**Aminoacyl tRNA synthase complex-interacting multifunctional protein 2 (Aimp2) in Mus musculus [Q8R010] (entries 1 to 196 of 393)**

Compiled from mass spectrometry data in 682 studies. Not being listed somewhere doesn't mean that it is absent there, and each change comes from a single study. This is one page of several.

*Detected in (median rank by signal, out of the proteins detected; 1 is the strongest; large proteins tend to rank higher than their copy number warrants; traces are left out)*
hippocampal CA pyramidal cell layer | no. 280 of 3800 (1 study)
granulosa cells | no. 410 of 3200 (1 study)
Hepa 1-6 cells | no. 640 of 6100 (2 studies, 370 to 920)
CLU177 cells | no. 540 of 4100 (1 study)
MH22a cells | no. 670 of 6300 (1 study)
dentate gyrus granule cell layer | no. 520 of 3700 (1 study)
lung fibroblasts | no. 770 of 7100 (1 study)
Pfa1 embryonic fibroblasts | no. 410 of 1900 (1 study)
BMA3.1A7 cells | no. 700 of 5500 (1 study)
pancreas | no. 660 of 4800 (4 studies, 540 to 890)
LM3 cells | no. 730 of 5800 (1 study)
pancreatic epithelial cells | no. 710 of 5400 (1 study)
blood progenitor cells | no. 890 of 8300 (1 study)
BV-2 cells | no. 760 of 6000 (5 studies, 300 to 1700)
MutuDC cells | no. 790 of 6400 (1 study)
neuroblastoma tumor | no. 910 of 8200 (2 studies, 800 to 1000)
activated B cells | no. 900 of 7800 (2 studies, 710 to 1100)
pericytes | no. 720 of 5000 (1 study)
CGR8 cells | no. 800 of 6000 (1 study)
Hoxb8 progenitor cells | no. 710 of 4800 (1 study)
cytotoxic T cells | no. 840 of 6600 (5 studies, 670 to 1000)
T cells | no. 820 of 6100 (3 studies, 710 to 1300)
preCFU-E bone marrow progenitors | no. 700 of 4400 (1 study)
primary neurons | no. 1000 of 9200 (1 study)
lacrimal gland | no. 430 of 1500 (1 study)
gastruloids | no. 800 of 5000 (1 study)
MEF cells | no. 810 of 5100 (1 study)
CD8+ T cells | no. 920 of 6500 (15 studies, middle half 780 to 1300)
AML cells | no. 860 of 5600 (1 study)
Ba/F3 cells | no. 820 of 4900 (3 studies, 570 to 1400)
NCU10K cells | no. 710 of 3600 (1 study)
liver sinusoidal endothelial cells | no. 960 of 6500 (1 study)
Hoxb8-FL cells | no. 610 of 2600 (1 study)
plantaris muscle | no. 210 of 300 (1 study)
bEnd.3 cells | no. 900 of 5300 (2 studies, 860 to 940)
pancreatic cancer organoids | no. 890 of 5100 (1 study)
head | no. 940 of 5800 (1 study)
dorsal root ganglion | no. 1100 of 7900 (3 studies, 1000 to 1400)
ML-1 cells | no. 1000 of 7000 (1 study)
C2C12 cells | no. 980 of 6100 (2 studies, 880 to 1100)
reticulocytes | no. 560 of 2000 (1 study)
3T3-L1 adipocytes | no. 690 of 3000 (1 study)
CT26 cells | no. 580 of 2100 (1 study)
thymus | no. 1100 of 7800 (3 studies, 1100 to 1300)
calvarial osteoblasts | no. 890 of 4800 (1 study)
embryo | no. 950 of 5400 (2 studies, 700 to 1200)
Pfa1 cells | no. 840 of 4100 (1 study)
retinal progenitor cells | no. 910 of 4700 (1 study)
2-cell embryo | no. 630 of 2200 (1 study)
lens | no. 740 of 3100 (2 studies, 720 to 760)
embryonic stem cells | no. 950 of 4900 (26 studies, middle half 650 to 1200)
T-cell blasts | no. 870 of 4100 (1 study)
neocortex | no. 980 of 5100 (1 study)
activated T cells | no. 650 of 2300 (1 study)
Neuro-2a cells | no. 990 of 5200 (4 studies, 490 to 1400)
somites | no. 1200 of 7500 (1 study)
embryonic cerebral cortex | no. 1100 of 6200 (2 studies, 530 to 1600)
MPC3 cells | no. 700 of 2500 (1 study)
spermatocytes | no. 1200 of 7000 (1 study)
submandibular gland | no. 860 of 3900 (1 study)
triceps brachii muscle | no. 620 of 2000 (1 study)
mIMCD-3 cells | no. 990 of 5100 (2 studies, 960 to 1000)
anterior presomitic mesoderm | no. 1200 of 7500 (1 study)
J774A.1 cells | no. 1100 of 5900 (1 study)
hippocampal neurons | no. 1200 of 7300 (2 studies, 920 to 1500)
fetal liver HSPCs | no. 880 of 3800 (1 study)
embryonic fibroblasts | no. 1000 of 4800 (26 studies, middle half 660 to 1200)
Paneth cells | no. 980 of 4600 (1 study)
γδT17 cells | no. 1100 of 6100 (1 study)
lymph node fibroblastic reticular cells | no. 770 of 2800 (1 study)
gastrocnemius muscle | no. 860 of 3400 (5 studies, 390 to 1300)
quadriceps muscle | no. 820 of 3100 (3 studies, 370 to 1100)
posterior presomitic mesoderm | no. 1300 of 7400 (1 study)
neural progenitor cells | no. 1000 of 4600 (2 studies, 800 to 1200)
fibroblasts | no. 1200 of 6400 (2 studies, 710 to 1700)
Hoxb8-derived macrophages | no. 1100 of 5100 (2 studies, 1000 to 1100)
GT1-7 cells | no. 910 of 3700 (1 study)
bone marrow inflammatory monocytes | no. 1200 of 6700 (1 study)
iKras PDAC cells | no. 1100 of 5100 (1 study)
Paneth cells (Mus musculus with Salmonella enterica) | no. 1000 of 4600 (1 study)
B16-F10 cells | no. 1300 of 7400 (1 study)
preMegE bone marrow progenitors | no. 1000 of 4200 (1 study)
hematopoietic progenitor cells | no. 1300 of 6600 (1 study)
skeletal muscle | no. 940 of 3600 (13 studies, middle half 740 to 1100)
muscle-tendon junction | no. 910 of 3400 (1 study)
muscle | no. 920 of 3500 (2 studies, 910 to 940)
pancreatic cancer cells | no. 1300 of 7100 (1 study)
small cell lung cancer cells | no. 1200 of 5700 (1 study)
oocytes and preimplantation embryos | no. 810 of 2600 (1 study)
1-cell embryo | no. 790 of 2500 (1 study)
round spermatids | no. 1200 of 6100 (2 studies, 860 to 1600)
distal colon | no. 1200 of 6000 (1 study)
8-cell embryo | no. 1000 of 3900 (2 studies, 800 to 1200)
intestinal organoids | no. 1100 of 4600 (3 studies, 890 to 1500)
proximal colon | no. 1300 of 5900 (1 study)
kidney medullary cells | no. 1100 of 4200 (1 study)
ileum | no. 1300 of 6100 (1 study)
tenocytes | no. 1300 of 6200 (1 study)
small intestine | no. 1400 of 6900 (1 study)
muscle satellite cells | no. 860 of 2700 (1 study)
rectus femoris muscle | no. 870 of 2700 (1 study)
RAW264.7 cells | no. 1200 of 5300 (3 studies, 950 to 1400)
Hoxb8-derived neutrophils | no. 1100 of 3900 (1 study)
NIH-3T3 cells | no. 1200 of 4900 (7 studies, 650 to 2400)
marginal zone B cells | no. 1200 of 4900 (1 study)
splenic marginal zone B cells | no. 1200 of 4900 (1 study)
RIL-175 cells | no. 750 of 1900 (1 study)
spermatogonia | no. 1300 of 5900 (2 studies, 1200 to 1500)
primary myoblasts | no. 1200 of 5000 (2 studies, 550 to 1900)
macrophages | no. 1300 of 5500 (2 studies)
IMG microglial cells | no. 1500 of 7700 (2 studies, 900 to 2200)
extensor digitorum longus muscle | no. 1000 of 3400 (2 studies, 900 to 1100)
visceral adipose tissue | no. 1600 of 8700 (1 study)
neural stem cells | no. 1100 of 4000 (3 studies, 720 to 1300)
spleen T cells | no. 1000 of 3300 (1 study)
cultured microglia | no. 1500 of 7000 (1 study)
spleen | no. 1500 of 6300 (12 studies, middle half 1200 to 1900)
prostate | no. 1000 of 3100 (2 studies, 930 to 1100)
CD4+ T cells | no. 1500 of 6600 (8 studies, middle half 1200 to 2200)
LLC cells | no. 1400 of 5500 (1 study)
dentate gyrus | no. 1300 of 4700 (1 study)
testis | no. 1400 of 5500 (8 studies, middle half 1200 to 1500)
sublingual gland | no. 1200 of 3900 (1 study)
oocytes | no. 1100 of 3600 (4 studies, 540 to 2000)
C2C12 myoblasts | no. 780 of 1700 (1 study)
cortical neurons | no. 1400 of 5500 (7 studies, 980 to 3300)
immortalized macrophages | no. 1300 of 4900 (1 study)
lens fiber cells | no. 920 of 2300 (1 study)
skin fibroblasts | no. 1400 of 5400 (1 study)
right atrium | no. 1400 of 5500 (2 studies, 1300 to 1500)
aortic root | no. 950 of 2400 (1 study)
right ventricle | no. 1300 of 4800 (4 studies, 1100 to 2300)
subcutaneous adipose tissue | no. 1800 of 8700 (1 study)
cecum | no. 1300 of 4200 (1 study)
soleus muscle | no. 1400 of 4800 (5 studies, 1100 to 1700)
C2C12 myotubes | no. 1200 of 3700 (4 studies, 1100 to 1400)
bone marrow | no. 1300 of 4400 (4 studies, 450 to 1600)
tibialis anterior muscle | no. 890 of 2000 (3 studies, 760 to 1200)
hepatoma cells | no. 1900 of 8600 (1 study)
left ventricle | no. 1400 of 4700 (6 studies, 1100 to 1600)
bone marrow monocytes | no. 1300 of 4100 (1 study)
cortical neurons (Mus musculus with West Nile virus) | no. 1400 of 4800 (1 study)
pluripotent stem cells | no. 1700 of 7000 (1 study)
pancreatic islets | no. 1500 of 5700 (6 studies, 900 to 1800)
kidney glomerulus | no. 1900 of 8800 (1 study)
4-cell embryo | no. 920 of 2000 (3 studies, 650 to 1300)
AML12 cells | no. 1300 of 4100 (3 studies, 940 to 1300)
B16 cells | no. 1600 of 5600 (1 study)
preosteoclasts | no. 1600 of 5600 (1 study)
left atrium | no. 1500 of 5300 (2 studies, 1400 to 1600)
cardiac endothelial cells | no. 970 of 2100 (1 study)
lung tumor-derived cells | no. 890 of 1800 (1 study)
MII oocytes | no. 1500 of 5200 (3 studies, 790 to 2200)
Th17 cells | no. 1400 of 4600 (2 studies, 740 to 2100)
KPK cells | no. 1300 of 3700 (1 study)
aortic arch | no. 880 of 1700 (1 study)
natural killer cells | no. 1400 of 4600 (2 studies, 720 to 2200)
ovary | no. 1800 of 6900 (2 studies, 1400 to 2200)
cancer-associated fibroblasts | no. 1600 of 5500 (1 study)
late 2-cell embryo | no. 1600 of 5200 (2 studies, 1300 to 1900)
colon | no. 1300 of 3300 (10 studies, middle half 1200 to 1300)
gonadal white adipocytes | no. 1900 of 7600 (1 study)
KP-1 cells | no. 1300 of 3600 (1 study)
blastocyst | no. 1400 of 4300 (4 studies, 780 to 3000)
cortical thymic epithelial cells | no. 1200 of 2900 (1 study)
peritoneal macrophages | no. 1800 of 6800 (1 study)
naive CD8+ T cells | no. 1600 of 4700 (2 studies, 1200 to 1900)
hepatocellular carcinoma tumor | no. 750 of 1100 (1 study)
RAW264.7 cells (Mus musculus with Streptococcus suis) | no. 1200 of 2800 (1 study)
pre-B cells | no. 1200 of 3000 (2 studies, 1100 to 1400)
bone marrow-derived macrophages | no. 1500 of 4300 (12 studies, middle half 1300 to 2000)
lung neutrophils | no. 1400 of 4000 (2 studies)
embryo head | no. 2000 of 7400 (1 study)
spinal cord macrophages | no. 2100 of 8400 (1 study)
liver | no. 1600 of 5100 (78 studies, middle half 1400 to 2100)
spinal cord neural stem cells | no. 1700 of 5400 (1 study)
lung tumor | no. 1600 of 5000 (2 studies, 1600 to 1700)
morula | no. 1300 of 3300 (3 studies, 1100 to 1600)
cortical cultures | no. 1500 of 4200 (1 study)
TtT/GF cells | no. 1000 of 2000 (1 study)
full-grown oocytes | no. 1300 of 3200 (2 studies, 800 to 1800)
heart left ventricle | no. 1400 of 3500 (4 studies, 1200 to 2700)
stomach | no. 2100 of 7700 (3 studies, 1600 to 2200)
intestine | no. 2000 of 7600 (3 studies, 1400 to 3200)
intestinal epithelial cells | no. 2000 of 7300 (1 study)
activated splenocytes | no. 1700 of 5000 (1 study)
activated CD4+ T cells | no. 1600 of 4600 (2 studies, 1400 to 1900)
heart | no. 1500 of 4100 (27 studies, middle half 1200 to 1900)
MIN6 cells | no. 1800 of 5600 (2 studies, 1100 to 2500)
glomeruli | no. 2300 of 9700 (1 study)
LSK hematopoietic stem and progenitor cells | no. 940 of 1500 (1 study)
mammary tumor cells | no. 1300 of 2800 (2 studies, 730 to 1800)
synovial fluid cells | no. 1400 of 3100 (1 study)
thoracic aorta | no. 2200 of 7900 (1 study)
cardiomyocytes | no. 1800 of 5800 (2 studies, 1500 to 2200)
hepatocytes | no. 1700 of 4900 (4 studies, 740 to 2600)